Title: Cricetulus griseus I79_000152 – Dynein axonemal assembly factor 4

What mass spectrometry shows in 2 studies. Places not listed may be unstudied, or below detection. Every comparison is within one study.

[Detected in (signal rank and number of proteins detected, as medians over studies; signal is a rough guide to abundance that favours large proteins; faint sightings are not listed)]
• CHO-K1GS cells; rank 2800 of 4700 (1 study)
• CHO-K1 cells; rank 3400 of 5500 (1 study)

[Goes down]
• non-antibody-producing CHO-K1GS cells grown in shake-flask culture; stationary phase (168 h) vs exponential growth phase (96 h): quantified only in Exponential (n=4)